**14-3-3-like protein GF14 nu (ZEAMMB73_Zm00001d018856), Zea mays**

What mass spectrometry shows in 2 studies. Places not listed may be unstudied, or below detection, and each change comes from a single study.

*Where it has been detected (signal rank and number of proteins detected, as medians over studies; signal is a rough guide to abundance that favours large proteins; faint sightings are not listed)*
* embryo | #420 of 1700 (1 study)
* root (Zea mays with Herbaspirillum seropedicae) | #610 of 1000 (1 study)
* callus | #890 of 1400 (1 study)

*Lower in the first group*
* callus induced from immature embryo (one month) vs immature embryo — callus induced in culture from immature zygotic embryos of maize Tuxpeño VS-535 vs immature zygotic embryos of maize Tuxpeño VS-535 — 2.5x (n=3)
* callus induced from mature embryo (one month) vs mature embryo — callus induced in culture from mature zygotic embryos of maize Tuxpeño VS-535 vs mature zygotic embryos of maize Tuxpeño VS-535 — 2.6x (n=3)